Title: Guanine nucleotide-binding protein G(s) subunit alpha isoforms short (GNAS), Homo sapiens (entries 1 to 249 of 1245)

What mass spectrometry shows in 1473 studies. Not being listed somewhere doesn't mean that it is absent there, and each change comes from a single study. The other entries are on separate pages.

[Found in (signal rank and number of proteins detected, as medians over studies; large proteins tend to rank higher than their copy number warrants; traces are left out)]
  temporal lobe [rank 88 of 3800 (1 study)]
  MFM223 and MDA-MB-231 cells [rank 170 of 6900 (1 study)]
  cultured adipocytes [rank 170 of 6000 (1 study)]
  COR-L24 cells [rank 220 of 8500 (1 study)]
  brain [rank 170 of 4700 (5 studies, 25 to 590)]
  placenta [rank 120 of 2500 (1 study)]
  BT12 cells [rank 120 of 2400 (1 study)]
  HFE145 cells [rank 120 of 2400 (1 study)]
  occipital cortex [rank 160 of 3800 (1 study)]
  parietal cortex [rank 160 of 3700 (1 study)]
  temporal artery [rank 180 of 4200 (1 study)]
  iPSC-derived neural stem cells (Homo sapiens with Zika virus) [rank 110 of 1500 (1 study)]
  medulloblastoma tumor [rank 300 of 8300 (1 study)]
  anus [rank 180 of 2600 (1 study)]
  thoracic aorta [rank 300 of 6800 (1 study)]
  occipital artery [rank 240 of 4200 (1 study)]
  differentiated SH-SY5Y cells [rank 140 of 1300 (1 study)]
  infected red blood cells (Plasmodium falciparum with Homo sapiens) [rank 180 of 1900 (1 study)]
  MKN45 cells [rank 200 of 2400 (1 study)]
  temporal cortex [rank 300 of 4800 (2 studies, 240 to 350)]
  head and neck squamous cell carcinoma tumor [rank 430 of 9200 (1 study)]
  embryo [rank 160 of 1200 (1 study)]
  medulloblastoma [rank 390 of 7200 (1 study)]
  differentiated neurons [rank 260 of 3200 (1 study)]
  RCC4 cells [rank 370 of 6300 (1 study)]
  medulla oblongata [rank 260 of 2900 (1 study)]
  SU.86.86 cells [rank 440 of 7900 (1 study)]
  ReN-derived astrocytes [rank 240 of 2300 (1 study)]
  induced neurons [rank 440 of 7600 (3 studies, 240 to 2200)]
  craniopharyngioma [rank 300 of 3600 (1 study)]
  skin mast cells [rank 290 of 2900 (1 study)]
  SH-SY5Y cells [rank 470 of 7100 (15 studies, middle half 270 to 680)]
  neuroepithelial stem cells [rank 320 of 3200 (1 study)]
  skeletal muscle organoids [rank 170 of 920 (1 study)]
  endometrial organoids [rank 190 of 1100 (1 study)]
  maternal-fetal contact region [rank 210 of 1200 (1 study)]
  adipose tissue mast cells [rank 330 of 3000 (1 study)]
  brainstem [rank 380 of 4000 (1 study)]
  AGS cells [rank 450 of 5300 (3 studies, 410 to 990)]
  iPSC-derived midbrain dopaminergic neurons [rank 510 of 6800 (2 studies, 260 to 770)]
  white matter [rank 320 of 2600 (5 studies, 140 to 610)]
  KYSE-270 cells [rank 580 of 8300 (1 study)]
  N/TERT-1 keratinocytes [rank 530 of 6900 (1 study)]
  451Lu cells [rank 400 of 4000 (1 study)]
  iris [rank 340 of 2800 (1 study)]
  PeTa cells [rank 390 of 3700 (1 study)]
  A375R cells [rank 490 of 5600 (1 study)]
  appendix [rank 300 of 2000 (1 study)]
  iPSC-derived neural cells [rank 610 of 8300 (1 study)]
  cerebellum [rank 410 of 3700 (5 studies, 190 to 430)]
  bladder cancer cell lines [rank 470 of 4900 (1 study)]
  differentiated neural progenitor cells [rank 530 of 5900 (1 study)]
  frontal cortex [rank 420 of 3700 (5 studies, 100 to 990)]
  ARPE-19 cells [rank 560 of 6600 (2 studies, 100 to 1000)]
  TT cells [rank 650 of 8100 (1 study)]
  premotor cortex [rank 440 of 3700 (1 study)]
  iPSC-derived astrocytes [rank 600 of 6800 (4 studies, 350 to 970)]
  MDA-MB-231-LM2 cells [rank 540 of 5600 (1 study)]
  bile duct [rank 380 of 2800 (2 studies, 320 to 440)]
  OECM-1 cells [rank 600 of 6700 (1 study)]
  middle temporal gyrus [rank 420 of 3200 (1 study)]
  Ewing sarcoma cells [rank 630 of 7300 (1 study)]
  HMC3 cells [rank 670 of 8100 (2 studies, 500 to 830)]
  MDA-MB-435 cells [rank 340 of 2000 (1 study)]
  exocrine pancreas [rank 620 of 6700 (1 study)]
  cerebral organoids [rank 570 of 5700 (8 studies, middle half 360 to 690)]
  3D intestinal model [rank 250 of 1100 (1 study)]
  A375 cells [rank 570 of 5800 (13 studies, middle half 430 to 820)]
  glioblastoma tumor [rank 430 of 3100 (1 study)]
  adipocytes [rank 470 of 3700 (2 studies, 260 to 690)]
  MCF7-TR cells [rank 440 of 3100 (1 study)]
  SK-BR-3 cells [rank 590 of 5600 (3 studies, 130 to 620)]
  cortical organoids [rank 550 of 4900 (4 studies, 160 to 700)]
  IMR-32 cells [rank 440 of 3200 (1 study)]
  pancreatic β-like cell spheroids [rank 380 of 2400 (1 study)]
  prefrontal cortex [rank 560 of 4900 (2 studies, 420 to 690)]
  high-grade glioma [rank 470 of 3500 (2 studies, 400 to 550)]
  retina [rank 510 of 4100 (2 studies, 130 to 900)]
  iPSC-derived cortical neurons [rank 600 of 5500 (2 studies, 470 to 720)]
  fibroblasts [rank 680 of 7000 (4 studies, 560 to 1800)]
  DU145 cells [rank 640 of 6200 (2 studies, 290 to 990)]
  olfactory bulb [rank 450 of 3000 (2 studies, 370 to 530)]
  MD55A3 cells [rank 710 of 7700 (1 study)]
  HEK293T cells (Homo sapiens with Severe acute respiratory syndrome coronavirus 2) [rank 590 of 5200 (1 study)]
  KM12C cells [rank 670 of 6800 (1 study)]
  iPSC-derived cardiac cells [rank 680 of 6800 (1 study)]
  pheochromocytoma cells [rank 500 of 3600 (1 study)]
  cerebral cortex [rank 560 of 4600 (6 studies, 400 to 990)]
  intestinal organoid monolayers (Homo sapiens with microbial community) [rank 660 of 6300 (1 study)]
  glomeruli [rank 480 of 3300 (2 studies, 230 to 720)]
  IMR-90 cells [rank 730 of 7500 (1 study)]
  sensorimotor cortex [rank 480 of 3200 (1 study)]
  HUVEC-CS cells [rank 650 of 5900 (1 study)]
  esophageal epithelium [rank 430 of 2500 (1 study)]
  fibroblasts (Homo sapiens with Human betaherpesvirus 5) [rank 710 of 6900 (1 study)]
  glioblastoma stem cells [rank 460 of 2900 (2 studies, 210 to 720)]
  proximal tubular epithelial cells [rank 680 of 6400 (1 study)]
  pancreatic islets [rank 550 of 4100 (4 studies, 33 to 800)]
  nasal mucosa [rank 550 of 4000 (1 study)]
  Mast97 cells [rank 820 of 8700 (1 study)]
  blood [rank 520 of 3400 (1 study)]
  thyroid [rank 400 of 1900 (1 study)]
  glioma stem cells [rank 770 of 7000 (3 studies, 350 to 3000)]
  KM12SM cells [rank 750 of 6700 (1 study)]
  heart [rank 600 of 4200 (3 studies, 460 to 990)]
  LPS141 cells [rank 750 of 6600 (1 study)]
  substantia nigra [rank 520 of 3200 (4 studies, 300 to 680)]
  infrarenal aorta [rank 450 of 2300 (1 study)]
  LNCaP AI cells [rank 760 of 6700 (1 study)]
  muscle-tendon tissue [rank 520 of 3000 (1 study)]
  lateral ganglionic eminence [rank 260 of 770 (1 study)]
  SK-N-BE(2) cells (Homo sapiens with Human alphaherpesvirus 3) [rank 710 of 5600 (1 study)]
  HBLAK cells [rank 470 of 2400 (1 study)]
  glioblastoma [rank 570 of 3600 (7 studies, 290 to 2200)]
  bone marrow mesenchymal stromal cells [rank 660 of 4800 (2 studies, 400 to 930)]
  LX-2 cells [rank 820 of 7300 (2 studies, 460 to 1200)]
  dentate gyrus [rank 670 of 4900 (1 study)]
  KCNR cells [rank 900 of 8700 (1 study)]
  iPSC-derived neuronal cells [rank 840 of 7600 (1 study)]
  brain organoids (Homo sapiens with Oropouche virus) [rank 700 of 5200 (1 study)]
  subcutaneous adipose tissue [rank 540 of 3100 (4 studies, 460 to 1100)]
  mitral valve [rank 530 of 3000 (1 study)]
  vestibular schwannoma [rank 230 of 530 (1 study)]
  CD4+ CAR-T cells [rank 700 of 5100 (1 study)]
  Calu-3 cells [rank 850 of 7400 (2 studies, 680 to 1000)]
  cortical plate [rank 500 of 2600 (1 study)]
  MCF7 cells [rank 640 of 4200 (37 studies, middle half 520 to 830)]
  valve interstitial cells [rank 870 of 7600 (1 study)]
  KURAMOCHI cells [rank 710 of 5100 (1 study)]
  endothelial cells [rank 660 of 4300 (1 study)]
  synovial fibroblasts [rank 780 of 6000 (1 study)]
  GAMG cells [rank 840 of 7000 (2 studies, 700 to 970)]
  cortical neurons [rank 470 of 2200 (1 study)]
  A-498 cells [rank 870 of 7400 (1 study)]
  T-REx-293 cells [rank 860 of 7100 (2 studies, 680 to 1000)]
  femoral artery [rank 620 of 3600 (1 study)]
  lentoid bodies [rank 950 of 8700 (1 study)]
  HMy2.C1R cells [rank 900 of 7700 (1 study)]
  PSN1 cells [rank 970 of 8900 (1 study)]
  NUGC-4 cells [rank 500 of 2300 (1 study)]
  C-28/I2 cells [rank 640 of 3800 (1 study)]
  brown adipocytes [rank 570 of 3100 (1 study)]
  Calu-3 cells (Homo sapiens with Severe acute respiratory syndrome coronavirus 2) [rank 900 of 7400 (4 studies, 630 to 1200)]
  prostate cancer organoids [rank 890 of 7100 (1 study)]
  Huh7 xenograft tumor (Homo sapiens with Mus musculus) [rank 700 of 4400 (1 study)]
  liver microtissues [rank 380 of 1300 (1 study)]
  induced hepatocytes [rank 810 of 5900 (1 study)]
  pancreas [rank 630 of 3600 (6 studies, 230 to 1400)]
  OMM2.3 cells [rank 610 of 3300 (1 study)]
  3D intestinal model (Homo sapiens with Entamoeba histolytica) [rank 380 of 1200 (1 study)]
  T24 cells [rank 810 of 5700 (3 studies, 360 to 2300)]
  A549 cells (Homo sapiens with Influenza A virus) [rank 900 of 7100 (4 studies, 860 to 1000)]
  SK-HEP-1 cells [rank 650 of 3600 (1 study)]
  uterine fluid [rank 530 of 2400 (1 study)]
  AMO-1 cells [rank 680 of 3900 (2 studies, 620 to 740)]
  Huh-7 Lunet cells [rank 560 of 2700 (1 study)]
  embryoid bodies [rank 920 of 7200 (1 study)]
  iPSC-derived neurons [rank 890 of 6800 (6 studies, 360 to 3000)]
  iPSC-derived dopaminergic neurons [rank 1000 of 8800 (1 study)]
  organotypic epidermis [rank 890 of 6700 (1 study)]
  BJ fibroblasts [rank 550 of 2500 (1 study)]
  articular chondrocytes [rank 700 of 4000 (2 studies, 490 to 910)]
  Huh7 cells [rank 900 of 6500 (12 studies, middle half 730 to 1100)]
  motor cortex [rank 620 of 3000 (1 study)]
  SK-N-BE(2)-C cells [rank 770 of 4700 (1 study)]
  colon goblet cells [rank 920 of 6800 (1 study)]
  MAST109 cells [rank 1100 of 8700 (1 study)]
  RD cells [rank 1000 of 7700 (2 studies, 980 to 1000)]
  podocytes [rank 590 of 2700 (2 studies, 510 to 680)]
  trigeminal ganglion [rank 550 of 2300 (1 study)]
  breast cell lines [rank 560 of 2300 (1 study)]
  cultured cancer cells [rank 1000 of 8300 (1 study)]
  MRC-5 cells [rank 890 of 5900 (1 study)]
  CD4+ T cells [rank 840 of 5200 (4 studies, 670 to 1300)]
  osteoblasts [rank 980 of 7100 (1 study)]
  Tig120 fibroblasts [rank 690 of 3500 (1 study)]
  cardiac microtissue [rank 670 of 3300 (1 study)]
  astrocytes (Homo sapiens with Human immunodeficiency virus 1 with Severe acute respiratory syndrome coronavirus 2) [rank 880 of 5600 (1 study)]
  HT-29 cells [rank 1000 of 7100 (6 studies, 450 to 1500)]
  colon submucosa/wall [rank 650 of 3000 (1 study)]
  placenta barrier model [rank 990 of 7000 (1 study)]
  vertebra bone marrow [rank 870 of 5400 (1 study)]
  epiretinal membrane [rank 400 of 1200 (1 study)]
  RERF-LC-KJ cells [rank 680 of 3300 (1 study)]
  stem cell-derived cardiomyocyte aggregates [rank 750 of 4000 (1 study)]
  myocardium [rank 630 of 2800 (1 study)]
  midbrain organoids [rank 790 of 4400 (2 studies, 190 to 1400)]
  dermal fibroblasts [rank 880 of 5300 (8 studies, middle half 640 to 1100)]
  mesangial cells [rank 990 of 6800 (1 study)]
  pluripotent stem cell-derived neurons [rank 760 of 4100 (1 study)]
  aortic valve [rank 750 of 3800 (1 study)]
  KM12 cells [rank 900 of 5500 (2 studies, 690 to 1100)]
  osteosarcoma cells [rank 1000 of 7100 (1 study)]
  SW1710 cells [rank 610 of 2500 (1 study)]
  medial ganglionic eminence [rank 340 of 760 (1 study)]
  SW1463 cells [rank 1100 of 8600 (1 study)]
  subplate [rank 360 of 830 (1 study)]
  MRC-5 cells (Homo sapiens with Simian adenovirus Y25 with Severe acute respiratory syndrome coronavirus 2) [rank 950 of 5900 (1 study)]
  adrenal gland [rank 980 of 6300 (3 studies, 510 to 1800)]
  IGROV1 cells [rank 890 of 5200 (1 study)]
  RH36 cells [rank 810 of 4300 (1 study)]
  BT-549 cells [rank 950 of 5900 (4 studies, 840 to 1200)]
  Purkinje cells [rank 720 of 3400 (1 study)]
  duodenum [rank 450 of 1300 (2 studies, 350 to 560)]
  entorhinal cortex [rank 860 of 4800 (1 study)]
  MNT-1 cells [rank 950 of 5800 (2 studies, 740 to 1200)]
  gastric cancer cell lines [rank 1100 of 7500 (1 study)]
  peripheral nerve [rank 270 of 450 (1 study)]
  synovial membrane [rank 1100 of 7000 (1 study)]
  pelvis bone marrow [rank 930 of 5500 (1 study)]
  urinary bladder [rank 850 of 4600 (1 study)]
  visceral adipose tissue [rank 600 of 2300 (3 studies, 440 to 670)]
  BE(2)-C cells [rank 930 of 5400 (2 studies, 800 to 1100)]
  OVCAR-3 cells [rank 1100 of 7300 (3 studies, 1100 to 1700)]
  THP-1 macrophages (Homo sapiens with Vaccinia virus) [rank 1100 of 7200 (1 study)]
  tonsil [rank 900 of 5000 (1 study)]
  BLM cells [rank 1100 of 7700 (1 study)]
  ABC-1 cells [rank 740 of 3300 (1 study)]
  striatum [rank 370 of 840 (1 study)]
  neutrophils [rank 710 of 3100 (4 studies, 660 to 770)]
  A549-hACE2 cells [rank 1100 of 6700 (1 study)]
  MelJuSo cells [rank 910 of 5000 (2 studies, 730 to 1100)]
  cancer-associated fibroblasts [rank 1100 of 6700 (2 studies, 490 to 1600)]
  SK-N-SH cells [rank 740 of 3300 (1 study)]
  gingival fibroblasts (Homo sapiens with Human alphaherpesvirus 1) [rank 930 of 5200 (1 study)]
  UM-UC-3 cells [rank 830 of 4100 (2 studies, 820 to 840)]
  outer annulus fibrosus [rank 500 of 1500 (1 study)]
  left ventricle [rank 920 of 5000 (5 studies, 690 to 1500)]
  LS180 cells [rank 1400 of 11000 (1 study)]
  A549 cells [rank 1000 of 6300 (28 studies, middle half 770 to 1200)]
  LM2 cells [rank 1100 of 7400 (1 study)]
  inner limiting membrane [rank 340 of 670 (1 study)]
  brain parenchyma [rank 310 of 570 (1 study)]
  uterosacral ligament [rank 390 of 870 (1 study)]
  HSMM-C3 cells [rank 840 of 4100 (1 study)]
  blood neutrophils [rank 770 of 3500 (10 studies, middle half 710 to 860)]
  skin-derived mast cells [rank 840 of 4100 (1 study)]
  carotid atherosclerotic plaque [rank 720 of 3000 (2 studies, 500 to 950)]
  blood outgrowth endothelial cells [rank 1200 of 8300 (1 study)]
  SQ20B cells [rank 750 of 3200 (1 study)]
  RKO cells [rank 990 of 5600 (8 studies, middle half 880 to 1200)]
  pancreatic cancer cells [rank 1000 of 6300 (3 studies, 860 to 1300)]
  SW480 cells [rank 1100 of 6900 (7 studies, 330 to 1800)]
  hCMEC/D3 cells [rank 990 of 5500 (2 studies, 980 to 1000)]
  melanoma tumor [rank 700 of 2700 (1 study)]
  NB1 cells [rank 1200 of 8300 (2 studies, 1100 to 1400)]
  WaGa cells (Homo sapiens with Merkel cell polyomavirus) [rank 860 of 4200 (1 study)]
  patient-derived glioblastoma cells [rank 860 of 4100 (1 study)]
  iPSC-derived microglia [rank 930 of 4800 (4 studies, 540 to 1300)]